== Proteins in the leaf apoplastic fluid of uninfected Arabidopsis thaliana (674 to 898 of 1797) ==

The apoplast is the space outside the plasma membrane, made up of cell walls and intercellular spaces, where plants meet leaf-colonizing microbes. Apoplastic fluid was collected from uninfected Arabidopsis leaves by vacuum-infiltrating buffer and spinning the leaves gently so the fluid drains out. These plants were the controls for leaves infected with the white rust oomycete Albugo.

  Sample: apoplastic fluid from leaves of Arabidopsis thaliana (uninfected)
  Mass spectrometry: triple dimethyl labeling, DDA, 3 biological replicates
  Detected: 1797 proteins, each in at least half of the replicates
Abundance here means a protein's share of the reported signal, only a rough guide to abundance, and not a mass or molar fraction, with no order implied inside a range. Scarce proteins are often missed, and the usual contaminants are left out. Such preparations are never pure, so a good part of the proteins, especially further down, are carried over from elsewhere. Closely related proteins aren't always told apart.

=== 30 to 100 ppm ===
Gene	Accession	Protein name	Usual location
AAE3	Q9SMT7	Oxalate--CoA ligase	cytoplasm
ACT7	P53492	Actin-7	cytoplasm and cytoskeleton
ADF3	Q9ZSK4	Actin-depolymerizing factor 3	cytoplasm and cytoskeleton
AER	Q39172	NADPH-dependent oxidoreductase 2-alkenal reductase	cytoplasm and nucleus
AGP31	Q9FZA2	Non-classical arabinogalactan protein 31	secreted and cell wall
AHA1	P20649	ATPase 1, plasma membrane-type	cell membrane
AIG2A	P54121	Protein AIG2 A	
AIP1-2	Q9LV35	Actin-interacting protein 1-2	
ALATS	P36428	Alanine--tRNA ligase	mitochondrion and cytoplasm
AOC4/AOC3	Q93ZC5	Allene oxide cyclase 4, chloroplastic	plastid and chloroplast
APF1	Q8VYV9	Aspartyl protease family protein 1	cell membrane
APXT	Q42593	L-ascorbate peroxidase T, chloroplastic	plastid and chloroplast
ARGAH1	P46637	Arginase 1, mitochondrial	mitochondrion
ARGAH2	Q9ZPF5	Arginase 2, chloroplastic/mitochondrial	mitochondrion and plastid
ASP3	P46644	Aspartate aminotransferase 3, chloroplastic	plastid and chloroplast
At1g14210	F4HUG9	Ribonuclease T(2)	
At1g19130	Q8GYZ3	RmlC-like jelly roll fold protein	
At1g33811	Q8L5Z1	GDSL esterase/lipase At1g33811	secreted
At1g47710	Q9S7T8	Serpin-ZX	secreted and extracellular space
At1g51805	F4IB63	Leucine-rich repeat protein kinase family protein	
At1g55265	Q8LEJ7	At1g55265	
At1g64760	Q6NKW9	Glucan endo-1,3-beta-glucosidase 8	secreted and cell wall
At1g72230	Q9C7T2	At1g72230/T9N14_17	
At2g05790	F4IHD3	Glucan endo-1,3-beta-D-glucosidase	
At2g15320	Q9SHU4	Leucine-rich repeat (LRR) family protein	
At2g20690	Q9SKU8	Riboflavin synthase	
At2g23820	Q6DBH4	5-deoxynucleotidase	
At2g30930	O80858	Expressed protein	
At2g34510	O64696	Uncharacterized protein At2g34510	
At2g34810	O64745	Berberine bridge enzyme-like 16	secreted and cell wall
At2g35010	O64764	Thioredoxin O1, mitochondrial	mitochondrion
At2g35410	O82299	Putative chloroplast RNA binding protein	
At2g35810	Q8VZP3	Ureidoglycolate hydrolase	
At2g38870	Q9ZV18	Putative protease inhibitor	
At2g40600	Q8H114	Appr-1-p processing enzyme family protein	
At2g40660	Q93VB0	Nucleic acid-binding, OB-fold-like protein	
At2g47010	Q944A3	At2g47010/F14M4.16	
At3g02770	Q9M8R9	Putative 4-hydroxy-4-methyl-2-oxoglutarate aldolase 1	
At3g05900	F4J9K9	Neurofilament protein-like protein	
At3g07460	Q8L7K5	Uncharacterized protein At3g07460	
At3g26450	Q9LIN0	Major latex protein, putative	
At3g28220	Q9LHA6	AT3g28220/T19D11_3	
At3g57790	F4J3I0	Pectin lyase-like superfamily protein	
At4g18810	Q8VYA4	At4g18810	
At4g26910/At5g55070	Q8H107	Dihydrolipoyllysine-residue succinyltransferase component of 2-oxoglutarate dehydrogenase complex 2, mitochondrial	mitochondrion
At5g04885	Q0WNW0	Glycosyl hydrolase family protein	
At5g07360	F4K6N2	Amidase family protein	
At5g10920	Q9LEU8	Argininosuccinate lyase, chloroplastic	plastid and chloroplast
At5g17530	A0A1P8BGJ0	Phosphoglucosamine mutase family protein	
At5g18470	Q94K76	Curculin-like (Mannose-binding) lectin family protein	
At5g19440	Q29Q34	At5g19440	
At5g19510	Q9SCX3	Elongation factor 1-beta 2	
At5g21105	F4K6Z5	L-ascorbate oxidase	
At5g22580	Q9FK81	Stress-response A/B barrel domain-containing protein At5g22580	
At5g28840	Q93VR3	GDP-mannose 3,5-epimerase	
At5g43570	F4K626	Serine protease inhibitor, potato inhibitor I-type family protein	
At5g43830	Q9FG81	Aluminum induced protein with YGL and LRDR motifs	
At5g53140	Q94AT1	Probable protein phosphatase 2C 76	
At5g56890	F4K946	Protein kinase superfamily protein	
At5g58480	Q9FGH4	Glucan endo-1,3-beta-glucosidase 9	secreted and cell wall
At5g59670	Q9FN94	Receptor-like protein kinase At5g59670	cell membrane
At5g64380	Q9FMF1	D-fructose-1,6-bisphosphate 1-phosphohydrolase	
ATPA	P92549	ATP synthase subunit alpha, mitochondrial	mitochondrion
BCB	Q07488	Blue copper protein	cell membrane
BGLU40	Q9FZE0	Beta-glucosidase 40	
BSL3/BSL2	Q9SHS7	Serine/threonine-protein phosphatase BSL3	nucleus
BTF3	Q9SMW7	Basic transcription factor 3	
CAD9	P42734	Probable cinnamyl alcohol dehydrogenase 9	
CARB	Q42601	Carbamoyl phosphate synthase arginine-specific large chain, chloroplastic	plastid and chloroplast
CBP1	Q9ZV34	At2g28790	
CHC2/CHC1	Q0WLB5	Clathrin heavy chain 2	cytoplasmic vesicle membrane and membrane
CLPT2	Q8GW78	ATP-dependent Clp protease ATP-binding subunit CLPT2, chloroplastic	plastid and chloroplast
CML27	Q9LE22	Probable calcium-binding protein CML27	
CP12-1	O22914	Calvin cycle protein CP12-1, chloroplastic	plastid and chloroplast
CXE12	Q9SMN0	Probable carboxylesterase 12	
CYCLASE2	Q94JT5	Cyclase-like protein 2	secreted and extracellular space
CYFBP	Q9MA79	Fructose-1,6-bisphosphatase, cytosolic	cytoplasm and nucleus
CYP19-3	Q38867	Peptidyl-prolyl cis-trans isomerase CYP19-3	cytoplasm
CYP37	P82869	Peptidyl-prolyl cis-trans isomerase CYP37, chloroplastic	plastid and chloroplast
CYSC1	Q9S757	Bifunctional L-3-cyanoalanine synthase/cysteine synthase C1, mitochondrial	mitochondrion
CYSD2	Q9SXS7	Bifunctional L-3-cyanoalanine synthase/cysteine synthase D2	cytoplasm
CYTB5-D	Q9ZWT2	Cytochrome B5 isoform D	endoplasmic reticulum
DAAT	Q8L493	D-amino-acid transaminase, chloroplastic	plastid and chloroplast
DBP	O80837	Remorin	
DCD	F4HYF3	Bifunctional D-cysteine desulfhydrase/1-aminocyclopropane-1-carboxylate deaminase, mitochondrial	mitochondrion
DEGP2	O82261	Protease Do-like 2, chloroplastic	plastid and chloroplast
DHQS	Q8VYV7	3-dehydroquinate synthase, chloroplastic	plastid and chloroplast
EMB2369	Q9XEA0	Leucine--tRNA ligase, chloroplastic/mitochondrial	plastid and chloroplast
ENODL14	Q9SK27	Early nodulin-like protein 14	cell membrane
F12A4.4	A0A1P8AVY5	Alpha/beta-Hydrolases superfamily protein	
F16G20.200	O81746	Pectin lyase-like superfamily protein	
F21O3.3	Q9SRT4	Glucan endo-1,3-beta-D-glucosidase	
F24D7.19	Q9CAC8	At1g63610	
F9D16.290	Q9SUP5	Pectin lyase-like superfamily protein	
FAHD1	Q93ZE5	Oxaloacetate tautomerase FAHD1, mitochondrial	mitochondrion
FBA3	Q9ZU52	Fructose-bisphosphate aldolase 3, chloroplastic	plastid and chloroplast
FUM2	Q9FI53	Fumarate hydratase 2	cytoplasm and cytosol
FXG1	Q9FXE5	Alpha-L-fucosidase 3	secreted and extracellular space
GDH2	Q38946	Glutamate dehydrogenase 2	mitochondrion
GLT1	Q9LV03	Glutamate synthase 1 [NADH], chloroplastic	plastid and chloroplast
GLYR1	Q9LSV0	Glyoxylate/succinic semialdehyde reductase 1	cytoplasm and cytosol
GRF3	P42644	14-3-3-like protein GF14 psi	cytoplasm and nucleus
GRF4	P46077	14-3-3-like protein GF14 phi	nucleus and cytoplasm
GRF7	Q96300	14-3-3-like protein GF14 nu	nucleus and cytoplasm
GSA1	P42799	Glutamate-1-semialdehyde 2,1-aminomutase 1, chloroplastic	plastid and chloroplast
GSTF7	Q9SRY5	Glutathione S-transferase F7	cytoplasm and cytosol
GSTU27	Q9LZG7	Glutathione S-transferase U27	cytoplasm and cytosol
HEL	P43082	Hevein-like preproprotein	vacuole
HIPL1	Q9SSG3	HIPL1 protein	cell membrane
HIPL2	Q94F08	HIPL2 protein	cell membrane
HS1	Q9LUV2	Stress-response A/B barrel domain-containing protein HS1	
HSP70-4	Q9LHA8	Heat shock 70 kDa protein 4	cytoplasm and cytosol
HSP90-5	Q9SIF2	Heat shock protein 90-5, chloroplastic	plastid and chloroplast
IMPL1	Q94F00	Phosphatase IMPL1, chloroplastic	plastid and chloroplast
JAL34	O04310	Jacalin-related lectin 34	
LHCA3	Q9SY97	Photosystem I chlorophyll a/b-binding protein 3-1, chloroplastic	plastid and chloroplast
LHCB2.1/LHCB2.2/LHCB2.4	Q9SHR7	Chlorophyll a-b binding protein 2.1, chloroplastic	plastid and chloroplast
LHCB5	Q9XF89	Chlorophyll a-b binding protein CP26, chloroplastic	plastid and chloroplast
LOX2	P38418	Lipoxygenase 2, chloroplastic	plastid and chloroplast
LTP6	Q9LDB4	Non-specific lipid-transfer protein 6	
MBP1	Q9SAV0	Myrosinase-binding protein 1	
MDB19.5	Q94JY3	Alpha/beta-Hydrolases superfamily protein	
MORF9	Q9LPZ1	Multiple organellar RNA editing factor 9, chloroplastic	plastid and chloroplast
NAD-ME1	Q9SIU0	NAD-dependent malic enzyme 1, mitochondrial	mitochondrion
NIA2	P11035	Nitrate reductase [NADH] 2	
NIT2	P32962	Nitrilase 2	cell membrane
NMT1	Q9LTR9	Glycylpeptide N-tetradecanoyltransferase 1	cytoplasm
NTF2A	Q9FZK4	Nuclear transport factor 2A	cytoplasm and nucleus
NTF2B	Q9C7F5	Nuclear transport factor 2B	cytoplasm and nucleus
NTRC	O22229	NADPH-dependent thioredoxin reductase 3	plastid and chloroplast
NUDT26	Q9CAF2	Nudix hydrolase 26, chloroplastic	plastid and chloroplast
OPR1	Q8LAH7	12-oxophytodienoate reductase 1	cytoplasm
OTC	O50039	Ornithine transcarbamylase, chloroplastic	plastid and chloroplast
PAE2	F4I839	Pectin acetylesterase 2	secreted and cell wall
PAE8	Q6DBP4	Pectin acetylesterase 8	secreted and cell wall
PAP1	Q9LMX4	Probable inactive purple acid phosphatase 1	secreted
PAP4	Q8VYU7	Purple acid phosphatase 4	secreted
PATL4	Q94C59	Patellin-4	membrane and cytoplasm
PBD1	O23714	Proteasome subunit beta type-2-A	cytoplasm and nucleus
PCK1	Q9T074	Phosphoenolpyruvate carboxykinase (ATP) 1	cytoplasm
PDC2	Q9FFT4	Pyruvate decarboxylase 2	
PDH-E1 ALPHA	O24457	Pyruvate dehydrogenase E1 component subunit alpha-3, chloroplastic	plastid and chloroplast
PDIL1-2	Q9SRG3	Protein disulfide isomerase-like 1-2	endoplasmic reticulum
PDIL1-4	Q9FF55	Protein disulfide isomerase-like 1-4	endoplasmic reticulum and Golgi
PDIL2-1	O22263	Protein disulfide-isomerase like 2-1	endoplasmic reticulum
PDLP3	O22784	Plasmodesmata-located protein 3	cell membrane and cell junction
PED1	Q56WD9	3-ketoacyl-CoA thiolase 2, peroxisomal	peroxisome and glyoxysome
PER21	Q42580	Peroxidase 21	
PETJ	Q93VA3	Cytochrome c6, chloroplastic	plastid and chloroplast
PETs	Q9SZD6	Polyprotein of EF-Ts, chloroplastic	plastid and chloroplast
PGK3	Q9SAJ4	Phosphoglycerate kinase 3, cytosolic	cytoplasm
PHS1	Q9LIB2	Alpha-glucan phosphorylase 1	plastid and chloroplast
PHS2	Q9SD76	Alpha-glucan phosphorylase 2, cytosolic	cytoplasm
PLC2	Q39033	Phosphoinositide phospholipase C 2	cell membrane
PME12	O48711	Probable pectinesterase/pectinesterase inhibitor 12	secreted and cell wall
PNP1	Q8GZQ3	Polyribonucleotide nucleotidyltransferase 1, chloroplastic	plastid and chloroplast
PPC3-1.2	Q9SIU8	Probable protein phosphatase 2C 20	
PPD1	O23403	PsbP domain-containing protein 1, chloroplastic	plastid and chloroplast
PPD2	Q8VY52	PsbP domain-containing protein 2, chloroplastic	plastid and chloroplast
PPD6	Q9LXX5	PsbP domain-containing protein 6, chloroplastic	plastid and chloroplast
PSAH1/PSAH2	Q9SUI7	Photosystem I reaction center subunit VI-1, chloroplastic	plastid and chloroplast
psbB	P56777	Photosystem II CP47 reaction center protein	plastid and chloroplast
psbC	P56778	Photosystem II CP43 reaction center protein	plastid and chloroplast
QCT	Q84WV9	Glutaminyl-peptide cyclotransferase	endoplasmic reticulum
RCCR	Q8LDU4	Red chlorophyll catabolite reductase, chloroplastic	plastid and chloroplast
RFNR1	Q9M0V6	Ferredoxin--NADP reductase, root isozyme 1, chloroplastic	plastid and chloroplast
RFNR2	Q9S9P8	Ferredoxin--NADP reductase, root isozyme 2, chloroplastic	plastid and chloroplast
RGGC	Q9LVT8	RGG repeats nuclear RNA binding protein C	nucleus and cytoplasm
RNS2	P42814	Ribonuclease 2	
RPL1	Q9LY66	Large ribosomal subunit protein uL1c	plastid and chloroplast
RPL11B/RPL11A	P42794	Large ribosomal subunit protein uL5y/uL5x/uL5w	nucleus and cytoplasm
RPL13	Q9SYL9	Large ribosomal subunit protein uL13c	plastid and chloroplast
RPL14B	Q9T043	Large ribosomal subunit protein eL14y	
RPL18AB	P51418	Large ribosomal subunit protein eL20y	
RPL18C	Q940B0	Large ribosomal subunit protein eL18x	
RPL26A	P51414	Large ribosomal subunit protein uL24z	
RPL27C/RPL27B	P51419	Large ribosomal subunit protein eL27x	
RPL32A	P49211	Large ribosomal subunit protein eL32z	
RPL34B	Q9FE65	Large ribosomal subunit protein eL34y	
RPL35A	Q9SF53	Large ribosomal subunit protein uL29z	
RPL36AA	O23290	Large ribosomal subunit protein eL42z/eL42y	
RPL4D	P49691	Large ribosomal subunit protein uL4y	
RPL6B/RPL6C	Q9C9C6	Large ribosomal subunit protein eL6y	
RPL7AB/RPL7AA	Q9LZH9	Large ribosomal subunit protein eL8y	
RPL7B	P60040	Large ribosomal subunit protein uL30y	
RPP2A	P51407	Large ribosomal subunit protein P2z	
RPS10A/RPS10C	Q9SW09	Small ribosomal subunit protein eS10z	cytoplasm
RPS13B/RPS13A	P59224	Small ribosomal subunit protein uS15y	
RPS14B/RPS14A	Q9CAX6	Small ribosomal subunit protein uS11y	cytoplasm
RPS16A	Q9SK22	Small ribosomal subunit protein uS9z	
RPS20A	P49200	Small ribosomal subunit protein uS10z/uS10x	
RPS3AA	Q9CAV0	Small ribosomal subunit protein eS1z	cytoplasm
RPS4A/RPS4D/RPS4B	Q93VH9	Small ribosomal subunit protein eS4z	cytoplasm
RPS5A/RPS5B	Q9ZUT9	Small ribosomal subunit protein uS7z	
RPS8A	Q93VG5	Small ribosomal subunit protein eS8z	
RPS9B	Q9LXG1	Small ribosomal subunit protein uS4z	
SBT1.6	O49607	Subtilisin-like protease SBT1.6	
SBT2.1	Q9SA75	Subtilisin-like protease SBT2.1	secreted
SCPL24	Q9M099	Serine carboxypeptidase 24	secreted and extracellular space
SCPL26	Q9ZQQ0	Serine carboxypeptidase-like 26	secreted
SCPL29	Q949Q7	Serine carboxypeptidase-like 29	secreted
SCPL7	Q9SQX6	Serine carboxypeptidase-like 7	secreted
SD17	Q39086	Receptor-like serine/threonine-protein kinase SD1-7	cell membrane
SECA1	Q9SYI0	Protein translocase subunit SECA1, chloroplastic	plastid and chloroplast
SRF7	Q9LUL4	Protein STRUBBELIG-RECEPTOR FAMILY 7	membrane
SUMO2	Q9FLP6	Small ubiquitin-related modifier 2	nucleus and cytoplasm
T22A6.260	Q9STV1	Rhamnogalacturonan endolyase	
T22E16.90	Q9M2T6	Glucan endo-1,3-beta-D-glucosidase	
T22N19_70	Q9LYR4	Transaldolase	
TBL15	O80940	Protein trichome birefringence-like 15	membrane
TBL41	F4IWA8	Protein trichome birefringence-like 41	membrane
TGG2	Q9C5C2	Myrosinase 2	
TL20.3	Q8H1Q1	Thylakoid lumenal protein TL20.3, chloroplastic	plastid and chloroplast
TMK3	Q9SIT1	Receptor-like kinase TMK3	membrane
UBP12	Q9FPT1	Ubiquitin C-terminal hydrolase 12	
UEV1D	Q9SVD7	Ubiquitin-conjugating enzyme E2 variant 1D	
UGD2	Q9LIA8	UDP-glucose 6-dehydrogenase 2	
VDAC3	Q9SMX3	Mitochondrial outer membrane protein porin 3	cell membrane and mitochondrion
VHA-C	Q9SDS7	V-type proton ATPase subunit C	vacuole
VHA-D	Q9XGM1	V-type proton ATPase subunit D	vacuole
VLN4	O65570	Villin-4	cytoplasm and cytoskeleton
WIN1	Q9M8M7	Acetylornithine aminotransferase, chloroplastic/mitochondrial	plastid and chloroplast
XCP2	Q9LM66	Cysteine protease XCP2	vacuole and cell membrane
XYN1	A0A1P8AWH8	Endo-1,4-beta-xylanase 1	secreted and cell wall
XYN4	Q680B7	Endo-1,4-beta-xylanase 4	